## N-Formylmethionine

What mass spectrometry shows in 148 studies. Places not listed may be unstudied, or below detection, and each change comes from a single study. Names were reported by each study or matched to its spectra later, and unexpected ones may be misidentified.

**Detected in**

blood plasma (Homo sapiens): 16 studies
blood serum (Homo sapiens): 12 studies
blood serum (Mus musculus): 11 studies
feces (Homo sapiens): 8 studies
blood plasma (Mus musculus): 8 studies
liver (Mus musculus): 8 studies
K562 cells (Homo sapiens): 6 studies
cecal contents (Mus musculus): 6 studies
heart (Mus musculus): 5 studies
cerebrospinal fluid (Mus musculus): 5 studies
urine (Homo sapiens): 4 studies
feces (Mus musculus): 3 studies
kidney (Mus musculus): 3 studies
skeletal muscle (Bos taurus): 2 studies
L1 larva (Caenorhabditis elegans): 2 studies
liver (Homo sapiens): 2 studies
cerebrospinal fluid (Homo sapiens): 2 studies
HEK293T cells (Homo sapiens): 2 studies
lung (Mus musculus): 2 studies
small intestine contents (Mus musculus): 2 studies
urine (Mus musculus): 2 studies
cecum (Mus musculus): 2 studies
colon contents (Mus musculus): 2 studies
right ventricle (Rattus norvegicus): 2 studies
feces (microbial community with Homo sapiens): 2 studies
cultured cells (Bacillus subtilis): 1 study
blood serum (Canis lupus familiaris): 1 study
MDCK cells (Canis lupus familiaris): 1 study
larva (Danio rerio): 1 study
heart (Danio rerio): 1 study
blood serum (Danio rerio): 1 study
head (Drosophila melanogaster): 1 study
cultured cells (Eggerthella lenta): 1 study
cultured cells (Fusobacterium nucleatum): 1 study
A549 cells (Homo sapiens): 1 study
pancreas (Homo sapiens): 1 study
HT-29 cells (Homo sapiens): 1 study
blood serum (Homo sapiens with Plasmodium falciparum): 1 study
HOG cells (Homo sapiens): 1 study
blood (Homo sapiens): 1 study
neutrophils (Homo sapiens): 1 study
thyroid (Homo sapiens): 1 study
fallopian tube epithelial cells (Homo sapiens): 1 study
ovarian cancer cells (Homo sapiens): 1 study
A549 cells (Homo sapiens with Rickettsia parkeri): 1 study
amniotic fluid (Homo sapiens): 1 study
multiple myeloma cells (Homo sapiens): 1 study
primary tumor (Homo sapiens): 1 study
metastatic tumor (Homo sapiens): 1 study
glioblastoma cells (Homo sapiens): 1 study
U2OS cells (Homo sapiens): 1 study
HEK293 cells (Homo sapiens): 1 study
SEM cells (Homo sapiens): 1 study
IMR-90 cells (Homo sapiens): 1 study
clear cell renal cell carcinoma (Homo sapiens): 1 study
kidney (Homo sapiens): 1 study
lymphoblastoid cell lines (Homo sapiens): 1 study
neural progenitor cells (Homo sapiens): 1 study
iPSC-derived forebrain neurons (Homo sapiens): 1 study
NALM-6 cells (Homo sapiens): 1 study
SEM cells from CNS (Homo sapiens): 1 study
ileal contents (Mus musculus): 1 study
brown adipocytes (Mus musculus): 1 study
bone marrow (Mus musculus): 1 study
cecal contents (Mus musculus with Clostridioides difficile): 1 study
cecal contents (Mus musculus with Bacteroides thetaiotaomicron): 1 study
cecal contents (Mus musculus with Clostridium sporogenes): 1 study
cecal contents (Mus musculus with Anaerostipes sp.): 1 study
cecal contents (Mus musculus with Citrobacter portucalensis): 1 study
feces (Mus musculus with Bacteroides thetaiotaomicron): 1 study
feces (Mus musculus with Clostridium sporogenes): 1 study
blood serum (Mus musculus with Bacteroides thetaiotaomicron with Collinsella aerofaciens with Eubacterium rectale with Parabacteroides distasonis with Edwardsiella tarda): 1 study
blood serum (Mus musculus with Bacteroides thetaiotaomicron with Collinsella aerofaciens with Eubacterium rectale with Parabacteroides distasonis with Edwardsiella tarda with Clostridium sporogenes): 1 study
blood serum (Mus musculus with Bacteroides thetaiotaomicron): 1 study
blood serum (Mus musculus with Clostridium sporogenes): 1 study
blood serum (Mus musculus with Citrobacter portucalensis): 1 study
urine (Mus musculus with Bacteroides thetaiotaomicron with Collinsella aerofaciens with Eubacterium rectale with Parabacteroides distasonis with Edwardsiella tarda): 1 study
urine (Mus musculus with Bacteroides thetaiotaomicron with Collinsella aerofaciens with Eubacterium rectale with Parabacteroides distasonis with Edwardsiella tarda with Clostridium sporogenes): 1 study
urine (Mus musculus with Bacteroides thetaiotaomicron): 1 study
urine (Mus musculus with Clostridium sporogenes): 1 study
urine (Mus musculus with Citrobacter portucalensis): 1 study
blood plasma (Mus musculus with Plasmodium chabaudi): 1 study
podocytes (Mus musculus): 1 study
cecum (Mus musculus with Escherichia coli): 1 study
cecum (Mus musculus with microbial community): 1 study
intestinal epithelial cells (Mus musculus): 1 study
heart ventricle (Mus musculus): 1 study
skeletal muscle (Mus musculus): 1 study
subcutaneous adipose tissue (Mus musculus): 1 study
mesenchymal stem cells (Mus musculus): 1 study
spleen (Mus musculus): 1 study
cecal contents (Mus musculus with Eggerthella lenta): 1 study
large intestine contents (Mus musculus): 1 study
large intestine contents (Mus musculus with Eggerthella lenta): 1 study
small intestine contents (Mus musculus with Eggerthella lenta): 1 study
choroid plexus (Mus musculus): 1 study
cultured kidney cells (Mus musculus): 1 study
MEL cells (Mus musculus): 1 study
frontal cortex (Mus musculus): 1 study
colon mucosa (Mus musculus): 1 study
stomach contents (Mus musculus): 1 study
proximal small intestine contents (Mus musculus): 1 study
mid small intestine contents (Mus musculus): 1 study
distal small intestine contents (Mus musculus): 1 study
brain (Mus musculus): 1 study
extensor digitorum longus muscle (Mus musculus): 1 study
soleus muscle (Mus musculus): 1 study
lung tumor-derived cell lines (Mus musculus): 1 study
gastrocnemius muscle (Mus musculus): 1 study
small cell lung cancer cells (Mus musculus): 1 study
T cells (Mus musculus): 1 study
CD8+ T cells (Mus musculus): 1 study
colon (Mus musculus): 1 study
rumen fluid (Ovis aries): 1 study
hippocampus (Rattus norvegicus): 1 study
lung (Rattus norvegicus): 1 study
urine (Rattus norvegicus): 1 study
cerebrospinal fluid (Rattus norvegicus): 1 study
right atrium (Rattus norvegicus): 1 study
blood plasma (Rattus norvegicus): 1 study
adult female worms (Schistosoma mansoni): 1 study
tadpole (Xenopus tropicalis): 1 study
gut (microbial community with Mus musculus): 1 study
small intestine contents (microbial community with Mus musculus): 1 study
cecal contents (microbial community with Mus musculus): 1 study

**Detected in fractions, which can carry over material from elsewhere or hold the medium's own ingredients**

cultured cells, culture medium (Eggerthella lenta): 1 study
cultured cells, culture medium (Escherichia coli): 1 study
CAR-T cells, culture medium (Homo sapiens): 1 study
mesenchymal stem cells, cytosol (Mus musculus): 1 study
mesenchymal stem cells, mitochondria (Mus musculus): 1 study
culture medium (Mus musculus): 1 study

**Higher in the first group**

septic shock vs ambulatory controls, in plasma from adult humans: 1.7-fold (n=19)
antimicrobials vs untreated control, in serum of adult zebrafish: 9.1-fold (n=8)
ad libitum vs isocaloric feeding, both non-cachectic C26, in serum of adult male CD2F1 mice bearing C26 colon carcinoma tumors: 2.1-fold (n=10)
antimicrobials vs untreated control, in brain of adult zebrafish: 2.3-fold (n=8)
conventional microbiota vs germ-free, in cecal contents of adult male Swiss Webster mice: 2.9-fold (n=3)
Bacteroides thetaiotaomicron mono-colonization vs germ-free, in cecal contents of adult male Swiss Webster mice: 2-fold (n=4)
simplified microbiota colonization vs germ-free, in cecum content of 12-week-old mice: 4.7-fold (n=8)
SPF microbiota colonization vs germ-free, in cecum content of 12-week-old mice: 7.5-fold (n=7)
14SM colonization vs germ-free, both on fiber-free diet, in cecal contents of BALB/c mice colonized with a 14-member synthetic human gut microbiota vs cecal contents of germ-free BALB/c mice: 3.8-fold (n=4)
14SM colonization vs germ-free, both on fiber-rich diet, in cecal contents of BALB/c mice colonized with a 14-member synthetic human gut microbiota vs cecal contents of germ-free BALB/c mice: 4.9-fold (n=4)
CNS leukemia vs healthy control, in cerebrospinal fluid of adult NOD-SCID mice: 1.6-fold (n=4)
0.15 mM MnCl2 vs untreated, in Bacillus subtilis CU1065 cells grown in LB: 1.8-fold (n=3)
0.15 mM MnCl2 for 60 min vs untreated, yqgC sodA deletion, in Bacillus subtilis CU1065 cells grown in LB: 280-fold (n=3)
48 h vs 6 h of growth in CHG medium, in anaerobic liquid cultures of Fusobacterium nucleatum (cells and medium): 2.4-fold (n=3)
48 h vs 6 h of growth in Mega medium, in anaerobic liquid cultures of Fusobacterium nucleatum (cells and medium): 2.9-fold (n=3)
antimicrobials vs untreated control, in eye of adult zebrafish: 4.8-fold (n=8)
conventional microbiota vs germ-free, in feces of adult male Swiss Webster mice: 1.6-fold (n=3)
Bacteroides thetaiotaomicron mono-colonization vs germ-free, in feces of adult male Swiss Webster mice: 1.9-fold (n=4)
age 6 months vs birth, in feces of infants and young children: 5.7-fold (n=40)
Altered Schaedler Flora colonization vs germ-free, in feces of adult C57BL/6 mice: 7-fold (n=7)
specific-pathogen-free microbiota vs germ-free, in feces of adult C57BL/6 mice: 2.2-fold (n=6)
antimicrobials vs untreated control, in caudal fin of adult zebrafish: 6.6-fold (n=9)
antimicrobials vs untreated control, in intestine of adult zebrafish: 28-fold (n=8)
ndufs2-/- vs wild type, in whole 7-day-old zebrafish larvae: 9.6-fold (n=3)
Cox10 knockout vs Cox10 floxed control, in liver of adult mice with AAV-mediated hepatocyte Cox10 deletion or floxed controls: 3.6-fold (n=5)
CSF1-Fc vs saline, both fed, in liver of adult male C57BL/6J mice: 1.8-fold (n=4)
24 h fasted vs fed, both saline-treated, in liver of adult male C57BL/6J mice: 2.1-fold (n=4)
antimicrobials vs untreated control, in liver of adult zebrafish: 11-fold (n=8)
hyperoxia (>95% O2) vs room air, saline-treated, in lungs of adult female C57BL/6 mice: quantified only in B6 F saline O2 (n=3)
100 nM folic acid vs 2000 nM folic acid, both with vehicle, in mouse erythroleukemia (MEL) cells: 2.4-fold (n=3)
antimicrobials vs untreated control, in skeletal muscle of adult zebrafish: 4.8-fold (n=9)
BCS plus copper chloride vs BCS alone, in human NALM6 leukemia cells: 2.2-fold (n=3)
Pgc1-alpha overexpression vs Tug1 knockdown alone, in differentiated mouse podocyte cell line cells: 1.9-fold (n=3)
Hürthle cell tumor vs normal thyroid, in oncocytic (Hürthle cell) thyroid tumor tissue from people vs normal thyroid tissue from people: 3.6-fold (n=18)
conventional microbiota vs germ-free, in urine of adult male Swiss Webster mice: 1.6-fold (n=3)

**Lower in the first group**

db/db diabetic vs db/m control, both at night (ZT17), in EDTA blood plasma of 10-month-old male db/db mice vs EDTA blood plasma of 10-month-old male db/m mice: 2.5-fold (n=3)
antibiotic cocktail vs normal drinking water, both exposed to air, in serum of adult male C57BL/6J mice: 2-fold (n=7)
30 h after C. difficile challenge vs before challenge, in cecal content of cefoperazone-treated adult C57BL/6 mice: 5.2-fold (n=7)
amoxicillin vs vehicle, in luminal contents of the cecum of C57BL/6 mice: 2-fold (n=6)
embryonic (E14.5) CSF vs adult female CSF, both fresh, in fresh cerebrospinal fluid of CD-1 mice vs fresh cerebrospinal fluid of adult CD-1 mice: 3.2-fold (n=4)
embryonic (E14.5) CSF vs adult male CSF, both fresh, in fresh cerebrospinal fluid of CD-1 mice vs fresh cerebrospinal fluid of adult CD-1 mice: 3.8-fold (n=4)
embryonic (E14.5) CSF vs adult female CSF, both frozen, in frozen cerebrospinal fluid of CD-1 mice vs frozen cerebrospinal fluid of adult CD-1 mice: 1.8-fold (n=4)
embryonic (E14.5) CSF vs adult male CSF, both frozen, in frozen cerebrospinal fluid of CD-1 mice vs frozen cerebrospinal fluid of adult CD-1 mice: 2.6-fold (n=4)
intestinal epithelium-specific TIGAR knockout vs wild type, both with DSS, in colon tissue of TIGAR-floxed mice: 2.3-fold (n=3)
spent medium after 24 h with cells vs unspent medium, in TIFM, in Tumor Interstitial Fluid Medium (TIFM) for culturing mouse pancreatic ductal adenocarcinoma cells: 1.9-fold (n=6)
amoxicillin vs vehicle, in luminal contents of the distal small intestine of C57BL/6 mice: 4.1-fold (n=6)
exclusive enteral nutrition diet vs omnivore diet, in stool of healthy adult volunteers: 2.1-fold (n=10)
Crohn's disease vs healthy controls, in human feces: 4-fold (n=27)
high-cellulose purified diet vs low-fiber purified diet, both with anti-PD-1, in feces of female C57BL/6J mice bearing subcutaneous tumors: 2.4-fold (n=6)
high-cellulose purified diet with 1.9% inulin vs low-fiber purified diet, both with anti-PD-1, in feces of female C57BL/6J mice bearing subcutaneous tumors: 4.6-fold (n=6)
CHCHD10 S55L mutant vs wild type at 125 days, in heart tissue of mice: 1.7-fold (n=6)
Dars2 knockout vs control, both Dars2 fl/fl mice given tamoxifen, in intestinal epithelial cells from the proximal small intestine of adult Dars2 fl/fl mice: 1.6-fold (n=8)
100 nM folic acid vs 2,000 nM folic acid (6 days), in human K562 cells cultured in RPMI: 1.5-fold (n=4)
SHIN1 (1.25 uM, 48 h) vs vehicle, both in 2000 nM folic acid, in human K562 cells: 2-fold (n=3)
high-fat diet vs normal chow diet, in liver of adult male and female C57BL/6J mice: 1.7-fold (n=39)
high-fat diet with 1.5% BHA vs high-fat diet alone, in liver of adult male and female C57BL/6J mice: 1.7-fold (n=14)
100 nM folic acid for 4 days vs 2,000 nM folic acid, in mouse erythroleukemia (MEL) cells in culture: 1.7-fold (n=4)
100 nM folic acid for 6 days vs 2,000 nM folic acid, in mouse erythroleukemia (MEL) cells in culture: 1.9-fold (n=3)
100 nM folic acid for 8 days vs 2,000 nM folic acid, in mouse erythroleukemia (MEL) cells in culture: 2.2-fold (n=3)
hypoxia vs normoxia, in bone marrow mesenchymal stem cells from mouse, commercially obtained, cultured: 1.9-fold (n=4)
hypoxia vs normoxia, in mitochondrial fraction of mouse bone marrow mesenchymal stem cells, cultured: 2.1-fold (n=4)
BCS vs vehicle, in human NALM6 leukemia cells: 1.7-fold (n=3)
BCS vs vehicle, in human NALM6 leukemia cells: 2-fold (n=3)
ASCL1-high neuroendocrine floaters vs ASCL1-low non-neuroendocrine stickers, in small cell lung cancer cells derived from Rb1/Trp53 floxed (RP) mouse tumours: 4.8-fold (n=10)
Clostridium sporogenes mono-colonization vs germ-free, in urine of adult male Swiss Webster mice: 1.7-fold (n=3)